# PE P-39:4

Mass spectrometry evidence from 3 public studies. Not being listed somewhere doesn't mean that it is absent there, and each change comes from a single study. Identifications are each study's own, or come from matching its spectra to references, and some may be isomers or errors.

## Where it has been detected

- blood plasma (Homo sapiens) | 2 studies
- umbilical cord blood plasma (Homo sapiens) | 1 study
- cord blood plasma (Homo sapiens) | 1 study
- frontal cortex (Homo sapiens) | 1 study

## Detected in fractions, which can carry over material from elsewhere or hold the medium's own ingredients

- frontal cortex, extracellular vesicles (Homo sapiens) | 1 study